Chlamydomonas reinhardtii Ribosomal protein L34 (RPL34) [A8J8P4]

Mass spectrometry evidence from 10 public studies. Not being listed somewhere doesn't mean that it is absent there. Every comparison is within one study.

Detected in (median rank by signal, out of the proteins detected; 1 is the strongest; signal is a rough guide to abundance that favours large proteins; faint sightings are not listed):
- cultured cells	#360 of 1900 (8 studies, middle half 160 to 560)

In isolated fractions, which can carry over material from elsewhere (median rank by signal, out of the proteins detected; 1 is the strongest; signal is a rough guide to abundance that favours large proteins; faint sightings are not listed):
- chloroplasts, low-density membrane	#51 of 210 (1 study)
- cultured cells, extracellular vesicles	#410 of 1400 (1 study)